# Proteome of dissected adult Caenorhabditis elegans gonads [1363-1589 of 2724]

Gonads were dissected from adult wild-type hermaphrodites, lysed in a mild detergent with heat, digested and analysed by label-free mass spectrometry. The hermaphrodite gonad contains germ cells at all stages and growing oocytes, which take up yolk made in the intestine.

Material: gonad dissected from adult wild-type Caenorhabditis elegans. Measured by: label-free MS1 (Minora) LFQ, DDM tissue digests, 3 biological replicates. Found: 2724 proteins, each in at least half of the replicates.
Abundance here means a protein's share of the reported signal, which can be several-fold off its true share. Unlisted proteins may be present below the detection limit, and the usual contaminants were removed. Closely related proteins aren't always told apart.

cyn-12 – Peptidyl-prolyl cis-trans isomerase [Q18445]: 41 ppm
spp-5 – Saposin B-type domain-containing protein [Q86FL8]: 41 ppm
npp-24 – Protein npp-24 [Q09372]: 41 ppm
F44G4.1 – Brix domain-containing protein F44G4.1 [P54073]: 41 ppm
CELE_T04A8.7 – 1,4-alpha-glucan branching enzyme [Q22137]: 40 ppm
zig-12 – Ig-like domain-containing protein [Q21465]: 40 ppm, seen in 2 of 3
rab-35 – RAB family [Q9U2C3]: 40 ppm
cids-1 – CID domain-containing protein 1 [P34281]: 40 ppm
lem-2 – LEM protein 2 [Q9XTB5]: 40 ppm
mrpl-53 – Mitochondrial Ribosomal Protein, Large [Q7YX52]: 40 ppm
dad-1 – Dolichyl-diphosphooligosaccharide--protein glycosyltransferase subunit dad-1 [P52872]: 40 ppm
CELE_T14G8.3 – Hypoxia up-regulated protein 1 [Q22515]: 40 ppm
ile-1 – ERGIC-53-like protein [G5EDE8]: 40 ppm
mrpl-17 – 39S ribosomal protein L17, mitochondrial [Q9N3F3]: 40 ppm
exos-4.2 – RNase_PH domain-containing protein [Q9N4P9]: 40 ppm
emc-1 – ER membrane protein complex subunit 1 [H2L0C0]: 40 ppm
pud-4 – PUD1_2 domain-containing protein [M1ZJ62]: 40 ppm, seen in 2 of 3
CELE_F25D1.5 – DeHydrogenases, Short chain [Q19774]: 40 ppm, seen in 2 of 3
dhs-11 – DeHydrogenases, Short chain [A0A163UT65]: 40 ppm
scc-3 – Cohesin subunit scc-3 [Q19555]: 40 ppm
prp-31 – U4/U6 small nuclear ribonucleoprotein Prp31 [Q9N592]: 40 ppm
CELE_Y49E10.4 – protein disulfide-isomerase [Q9XTU8]: 39 ppm
CELE_Y71G12B.10 – hydroxymethylglutaryl-CoA lyase [Q95XN1]: 39 ppm
tag-72 – mRNA cap guanine-N(7) methyltransferase [Q9XVS1]: 39 ppm
men-1 – Malic enzyme [Q9U296]: 39 ppm
coq-5 – 2-methoxy-6-polyprenyl-1,4-benzoquinol methylase, mitochondrial [P34666]: 39 ppm
cps-6 – Endonuclease G, mitochondrial [Q95NM6]: 39 ppm
CELE_E01A2.1 – GCS light chain [A9CZN9]: 39 ppm, seen in 2 of 3
ptpn-22 – Tyrosine-protein phosphatase [Q95Y26]: 39 ppm, seen in 2 of 3
csn-3 – COP9 signalosome complex subunit 3 [Q9N425]: 39 ppm
prp-3 – Yeast PRP (Splicing factor) related [Q21486]: 39 ppm
ech-4 – ACB domain-containing protein [Q09603]: 39 ppm
snr-2 – Probable small nuclear ribonucleoprotein-associated protein B [P91918]: 39 ppm
ptps-1 – Putative 6-pyruvoyl tetrahydrobiopterin synthase [O02058]: 39 ppm, seen in 2 of 3
arx-2 – Actin-related protein 2 [P53489]: 39 ppm
sds-22 – Protein phosphatase 1 regulatory subunit SDS22 homolog [P45969]: 39 ppm
T20B12.3 – Uncharacterized protein T20B12.3 [P41843]: 39 ppm
cdc-42 – Cell division control protein 42 homolog [Q05062]: 39 ppm
bcat-1 – Branched-chain-amino-acid aminotransferase, cytosolic [P54688]: 39 ppm, seen in 2 of 3
pfd-1 – Probable prefoldin subunit 1 [Q17827]: 39 ppm
vha-19 – V-type proton ATPase subunit S1 [Q9TYW1]: 39 ppm
ddx-23 – RNA helicase [Q95QN2]: 39 ppm
rnp-7 – U1 small nuclear ribonucleoprotein 70 kDa [Q09584]: 39 ppm
vha-15 – Probable V-type proton ATPase subunit H 2 [Q22494]: 39 ppm
mcm-5 – DNA replication licensing factor mcm-5 [Q21902]: 38 ppm
ZK1098.4 – Translation initiation factor eIF2B subunit alpha [P34604]: 38 ppm
gst-42 – Probable maleylacetoacetate isomerase [Q18938]: 38 ppm, seen in 2 of 3
mthf-1 – Probable methylenetetrahydrofolate reductase (NADPH) [Q17693]: 38 ppm, seen in 2 of 3
CELE_Y54G11A.1 – PKD_channel domain-containing protein [Q9XVZ7]: 38 ppm
ubc-9 – SUMO-conjugating enzyme UBC9 [Q95017]: 38 ppm
mrpl-16 – 39S ribosomal protein L16, mitochondrial [Q22140]: 38 ppm
gta-1 – Probable 4-aminobutyrate aminotransferase, mitochondrial [Q21217]: 37 ppm
CELE_R119.3 – DeHydrogenases, Short chain [O61709]: 37 ppm
mrps-18.c – Mitochondrial Ribosomal Protein, Small [Q22483]: 37 ppm
cdk-1 – Cyclin-dependent kinase 1 [P34556]: 37 ppm
npp-20 – Protein SEC13 homolog [Q9N4A7]: 37 ppm
trap-3 – Translocon-associated protein subunit gamma [Q95XS1]: 37 ppm
cchl-1 – Probable holocytochrome-c-type synthase [P53703]: 37 ppm
rnp-2 – RNP (RRM RNA binding domain) containing [Q21322]: 37 ppm
nuo-3 – NADH Ubiquinone Oxidoreductase [O18236]: 37 ppm
riok-2 – Serine/threonine-protein kinase RIO2 [Q95Q34]: 37 ppm
txdc-9 – Thioredoxin domain-containing protein 9 [Q11183]: 37 ppm
deps-1 – P-granule-associated protein deps-1 [Q9N303]: 37 ppm
trm-2a – tRNA (uracil(54)-C(5))-methyltransferase [Q9N5L0]: 37 ppm
CELE_H35B03.2 – Ribonuclease P protein subunit p30 [V6CJB4]: 37 ppm
nduo-1 – NADH-ubiquinone oxidoreductase chain 1 [P24887]: 37 ppm
dis-3 – Probable exosome complex exonuclease RRP44 [Q17632]: 37 ppm
CELE_Y54G11A.17 – L51_S25_CI-B8 domain-containing protein [C0Z3L6]: 37 ppm
npp-4 – Nuclear Pore complex Protein [Q9XWK3]: 36 ppm
trm-1 – tRNA (guanine(26)-N(2))-dimethyltransferase [Q23270]: 36 ppm, seen in 2 of 3
T03F6.3 – Glucosamine-6-phosphate deaminase [Q9XVJ2]: 36 ppm, seen in 2 of 3
CELE_F32D8.5 – Transmembrane protein 70 homolog, mitochondrial [Q9U3H0]: 36 ppm
pitr-1 – Phosphate transporter [Q18697]: 36 ppm
B0272.3 – Probable 3-hydroxyacyl-CoA dehydrogenase B0272.3 [P41938]: 36 ppm
4D656 – Endoplasmic reticulum transmembrane protein [G5EBI0]: 36 ppm
CELE_Y32F6A.5 – Retinoid-inducible serine carboxypeptidase [G5EDP0]: 36 ppm
ttr-46 – Transthyretin-like protein 46 [Q22285]: 36 ppm, seen in 2 of 3
let-70 – Ubiquitin-conjugating enzyme E2 2 [P35129]: 36 ppm, seen in 2 of 3
gut-2 – U6 snRNA-associated Sm-like protein LSm2 [P92022]: 36 ppm
gss-1 – Glutathione synthetase [Q21549]: 36 ppm, seen in 2 of 3
rsp-2 – Probable splicing factor, arginine/serine-rich 2 [Q23120]: 36 ppm
CELE_H05C05.1 – RRM domain-containing protein [H2L0A8]: 36 ppm
arl-8 – ADP-ribosylation factor-like protein 8B [G5EDC6]: 36 ppm
CELE_ZK430.7 – DDB1- and CUL4-associated factor 13 [Q23494]: 36 ppm
coa-3 – Cytochrome c oxidase assembly factor 3 [Q20033]: 36 ppm
hsp-25 – SHSP domain-containing protein [Q17849]: 36 ppm
skih-2 – SKI (Yeast SuperKIller) Helicase homolog [Q19103]: 36 ppm
ath-1 – palmitoyl-protein hydrolase [A0A061ACY0]: 36 ppm, seen in 2 of 3
gop-2 – GPN-loop GTPase 1 [P46577]: 35 ppm
eif-2bepsilon – eIF-2B GDP-GTP exchange factor subunit epsilon [Q18994]: 35 ppm
daf-31 – N-alpha-acetyltransferase daf-31 [O61219]: 35 ppm
CELE_F46C5.9 – WD_REPEATS_REGION domain-containing protein [G5EFD7]: 35 ppm
cpr-5 – Cathepsin B-like cysteine proteinase 5 [P43509]: 35 ppm
ndus-8 – Probable NADH dehydrogenase [ubiquinone] iron-sulfur protein 8, mitochondrial [Q22619]: 35 ppm
riok-1 – Serine/threonine-protein kinase RIO1 [O44959]: 35 ppm
vha-16 – V-type proton ATPase subunit [Q95YD5]: 35 ppm
otub-1 – Ubiquitin thioesterase otubain-like [Q9XVR6]: 35 ppm, seen in 2 of 3
asp-13 – Peptidase A1 domain-containing protein [Q22972]: 35 ppm
uba-5 – Ubiquitin-like modifier-activating enzyme 5 [P91430]: 35 ppm
C35A5.8 – Exportin-7 [Q18476]: 35 ppm
cle-1 – Endostatin domain-containing protein [G5EGA4]: 35 ppm
CELE_F10E9.11 – rRNA-processing protein FYV7 [Q95QL6]: 35 ppm
drh-3 – Dicer Related Helicase [Q93413]: 35 ppm
CELE_Y11D7A.10 – NADH dehydrogenase [ubiquinone] 1 alpha subcomplex subunit 4 [Q9U2R7]: 35 ppm
spk-1 – Serine/threonine-protein kinase spk-1 [Q03563]: 35 ppm
mrpl-51 – Large ribosomal subunit protein mL51 [Q22438]: 34 ppm
cacn-1 – Splicing factor Cactin [G5EG14]: 34 ppm
skpo-1 – Peroxidase skpo-1 [Q20616]: 34 ppm
inos-1 – inositol-3-phosphate synthase [G5ED01]: 34 ppm
cid-1 – RNA uridylyltransferase [Q09409]: 34 ppm
cah-4 – Alpha-carbonic anhydrase domain-containing protein [Q21614]: 34 ppm, seen in 2 of 3
CELE_T06D8.9 – Store-operated calcium entry-associated regulatory factor [Q22254]: 34 ppm, seen in 2 of 3
tbh-1 – Tyramine beta-hydroxylase [Q9XTQ6]: 34 ppm
snb-1 – Synaptobrevin-1 [O02495]: 34 ppm
lsm-6 – Sm domain-containing protein [Q95XN6]: 34 ppm
pfn-3 – Profilin-3 [Q21193]: 34 ppm, seen in 2 of 3
CELE_F42A10.6 – MD-2-related lipid-recognition domain-containing protein [Q20311]: 34 ppm
atic-1 – Bifunctional purine biosynthesis protein ATIC [Q95QQ4]: 34 ppm, seen in 2 of 3
cids-2 – CID domain-containing protein [A5Z2V1]: 34 ppm
arx-7 – Actin-related protein 2/3 complex subunit 5 [O61861]: 34 ppm
B0280.9 – U3 small nucleolar RNA-associated protein 18 homolog [P42000]: 34 ppm
CELE_T21B10.4 – Uncharacterized protein [Q22625]: 34 ppm
arx-6 – Probable actin-related protein 2/3 complex subunit 4 [P58798]: 34 ppm
lpd-8 – NFU1 iron-sulfur cluster scaffold homolog, mitochondrial [Q21915]: 34 ppm
msh-6 – DNA mismatch repair protein [Q9N3T8]: 34 ppm
dnc-3 – DyNactin Complex component [Q965K5]: 34 ppm
dyrb-1 – Dynein light chain roadblock [Q22752]: 34 ppm
pptr-1 – Serine/threonine-protein phosphatase 2A regulatory subunit pptr-1 [O18178]: 34 ppm
C04H5.1 – Multifunctional methyltransferase subunit TRM112-like protein [O45241]: 34 ppm
arx-3 – Actin-related protein 2/3 complex subunit [A0A3P6PCS5]: 34 ppm
C18D11.3 – Fcf2 domain-containing protein [Q9XTZ3]: 34 ppm
jhdm-1 – JmjC domain-containing histone demethylation protein 1 [Q95Q98]: 33 ppm
txdc-17 – Thioredoxin domain-containing protein 17 [Q9BL27]: 33 ppm, seen in 2 of 3
dim-1 – Disorganized muscle protein 1 [Q18066]: 33 ppm
smg-3 – Suppressor with Morphological effect on Genitalia [C2BR97]: 33 ppm
myo-3 – Myosin-3 [P12844]: 33 ppm, seen in 2 of 3
cdkr-3 – CDK5RAP3 protein homolog [Q9U2Y2]: 33 ppm
erh-2 – Enhancer of rudimentary homolog 2 [Q20057]: 33 ppm
CELE_T26E3.4 – RWD domain-containing protein [O18131]: 33 ppm
bckd-1b – Transket_pyr domain-containing protein [Q93619]: 33 ppm
cysl-3 – Cysteine synthase 3 [O01592]: 33 ppm, seen in 2 of 3
mrpl-40 – Mitochondrial Ribosomal Protein, Large [Q9TZ90]: 33 ppm
C17G10.1 – uS12 prolyl 3-hydroxylase [Q09973]: 33 ppm
nubp-1 – Cytosolic Fe-S cluster assembly factor NUBP1 homolog [Q93459]: 33 ppm, seen in 2 of 3
mrpl-34 – L51_S25_CI-B8 domain-containing protein [O02220]: 33 ppm
prdx-6 – 1-Cys peroxiredoxin [Q8MXT1]: 33 ppm, seen in 2 of 3
erh-1 – Enhancer of rudimentary homolog [Q22640]: 33 ppm
morc-1 – ATPase morc-1 [Q23243]: 33 ppm
CELE_ZK856.7 – Secreted protein [Q23642]: 32 ppm, seen in 2 of 3
mrpl-19 – Large ribosomal subunit protein bL19m [Q95Y83]: 32 ppm
dhs-24 – DeHydrogenases, Short chain [Q9U1Y6]: 32 ppm
sftb-6 – Splicing factor 3B subunit 6-like protein [Q8ITY4]: 32 ppm
Y47D3A.21 – Density-regulated protein homolog [Q9NAH4]: 32 ppm
ddx-52 – ATP-dependent RNA helicase [Q21736]: 32 ppm
cyp-31a2 – CYtochrome P450 family [G5EGT6]: 32 ppm
mff-2 – Mitochondrial fission factor [P91344]: 32 ppm
rpb-9 – DNA-directed RNA polymerase II subunit rpb-9 [Q965S0]: 32 ppm
mrpl-39 – Mitochondrial Ribosomal Protein, Large [Q4W5T0]: 32 ppm
CELE_ZK829.7 – PKS_ER domain-containing protein [Q23624]: 32 ppm
D2023.4 – Thialysine N-epsilon-acetyltransferase [O17731]: 32 ppm, seen in 2 of 3
CELE_Y51H7C.7 – Nuclear nucleic acid-binding protein C1D [Q9N3J4]: 32 ppm
ttr-45 – TransThyretin-Related family domain [Q2EEM8]: 32 ppm
npl-4.2 – Nuclear protein localization protein 4 homolog 2 [Q95QZ9]: 32 ppm
pno-1 – RNA-binding protein pno-1 [O18216]: 32 ppm
vha-10 – Probable V-type proton ATPase subunit G [P91303]: 32 ppm
sec-11 – Signal peptidase complex catalytic subunit SEC11 [Q9N3D0]: 32 ppm
cbs-1 – Cystathionine beta-synthase cbs-1 [G5EFH8]: 32 ppm, seen in 2 of 3
hacd-1 – Hydroxy-Acyl-CoA Dehydrogenase [O44608]: 32 ppm
aos-1 – SUMO-activating enzyme subunit aos-1 [Q17820]: 31 ppm
ttr-59 – TransThyretin-Related family domain [H2KYJ2]: 31 ppm, seen in 2 of 3
taco-1 – Translational Activator of Cytochrome c Oxidase [Q965T4]: 31 ppm
tiar-2 – TIA-1/TIAL RNA binding protein homolog [Q9U2F5]: 31 ppm
sucl-1 – Succinate--CoA ligase [ADP/GDP-forming] subunit alpha, mitochondrial [P53596]: 31 ppm
xdh-1 – xanthine dehydrogenase [O17892]: 31 ppm, seen in 2 of 3
znf-622 – C2H2-type domain-containing protein [Q18037]: 31 ppm
rsks-1 – Ribosomal protein S6 kinase beta [Q9NAH6]: 31 ppm, seen in 2 of 3
nuaf-3 – NADH dehydrogenase [ubiquinone] 1 alpha subcomplex assembly factor 3 [Q93931]: 31 ppm
CELE_K07C5.3 – PARP-type domain-containing protein [Q21275]: 31 ppm
spp-10 – SaPosin-like Protein family [Q18276]: 31 ppm
ucr-2.2 – Peptidase_M16 domain-containing protein [Q22370]: 31 ppm
R144.12 – Uncharacterized protein R144.12 [Q629J5]: 31 ppm
lys-1 – Lysozyme-like protein 1 [O62415]: 30 ppm
CELE_F35D11.4 – CYTH domain-containing protein [Q20034]: 30 ppm, seen in 2 of 3
mrpl-18 – Large ribosomal subunit protein uL18m [P34378]: 30 ppm
vha-9 – Probable V-type proton ATPase subunit F [Q23680]: 30 ppm
ani-1 – Anillin-like protein 1 [Q9XTT4]: 30 ppm
mrps-33 – Mitochondrial Ribosomal Protein, Small [Q19685]: 30 ppm
cpf-2 – RRM domain-containing protein [O45577]: 30 ppm
csn-6 – COP9 signalosome complex subunit 6 [Q95PZ0]: 30 ppm
W09H1.5 – Enoyl-[acyl-carrier-protein] reductase, mitochondrial [O45903]: 30 ppm
exos-1 – Exosome complex component CSL4 homolog [Q9XXD2]: 30 ppm
ntl-2 – NOT2_3_5 domain-containing protein [Q10923]: 30 ppm
sna-2 – Small Nuclear RNA (snRNA) Associated protein [Q94050]: 30 ppm
R102.4 – Uncharacterized protein R102.4 [Q21890]: 30 ppm, seen in 2 of 3
hsp-12.2 – Heat shock protein Hsp-12.2 [P34328]: 30 ppm
ttr-47 – TransThyretin-Related family domain [O61977]: 30 ppm
rha-1 – ATP-dependent RNA helicase A [Q22307]: 29 ppm
pqn-52 – Prion-like-(Q/N-rich)-domain-bearing protein [G4SL51]: 29 ppm
T09A5.5 – Uncharacterized protein T09A5.5 [P45965]: 29 ppm
cash-1 – Striatin domain-containing protein [A0A486WY88]: 29 ppm
xpo-2 – Exportin-2 [Q965V4]: 29 ppm, seen in 2 of 3
ddb-1 – DNA damage-binding protein 1 [Q21554]: 29 ppm
CELE_Y54E10BR.4 – RNA-binding protein NOB1 [Q9N3D3]: 29 ppm
rbm-39 – RNA Binding Motif protein homolog [Q9N368]: 29 ppm
ubxn-2 – UBX domain-containing protein 2 [Q9N2W5]: 29 ppm
oma-2 – CCCH-type zinc finger protein oma-2 [Q23359]: 29 ppm
mdf-1 – MAD (Yeast Mitosis arrest DeFicient) related [G5EFM0]: 29 ppm
lcmt-1 – Leucine carboxyl methyltransferase 1 [P46554]: 29 ppm, seen in 2 of 3
prmt-5 – Protein arginine N-methyltransferase 5 [P46580]: 29 ppm
cfim-2 – Cleavage Factor IM (CFIm) homolog [C1P629]: 29 ppm
tbcb-1 – Tubulin-specific chaperone B [Q20728]: 29 ppm
teg-1 – Tumorous Enhancer of Glp-1(Gf) [Q9NAH3]: 29 ppm
cht-3 – Chitinase-like protein C25A8.4 [Q18143]: 28 ppm, seen in 2 of 3
exos-8 – Ribosomal RNA-processing protein 43 [Q95QG7]: 28 ppm
thoc-7 – THO Complex (Transcription factor/nuclear export) subunit [Q9U3S3]: 28 ppm
mrpl-23 – Large ribosomal subunit protein uL23m [Q9GYS9]: 28 ppm
CELE_T22C1.6 – Transport and Golgi organization protein 1 homolog [Q22666]: 28 ppm
ttr-17 – TransThyretin-Related family domain [Q9XWL1]: 28 ppm
rha-2 – Putative ATP-dependent RNA helicase rha-2 [P34305]: 28 ppm
dnj-30 – J domain-containing protein [Q95Y44]: 28 ppm
CELE_Y52B11A.10 – MI domain-containing protein [Q9U255]: 28 ppm
swsn-6 – SWI/SNF nucleosome remodeling complex component [Q9N4N4]: 28 ppm
CELE_T24G10.2 – SWIB/MDM2 domain-containing protein [Q22749]: 28 ppm
cec-3 – Chromo domain-containing protein cec-3 [P45968]: 28 ppm
mip-1 – Meg-3 Interacting Protein [Q18509]: 28 ppm
ttr-18 – TransThyretin-Related family domain [Q17473]: 28 ppm, seen in 2 of 3
C34E10.10 – rRNA-processing protein UTP23 homolog [Q95QS4]: 28 ppm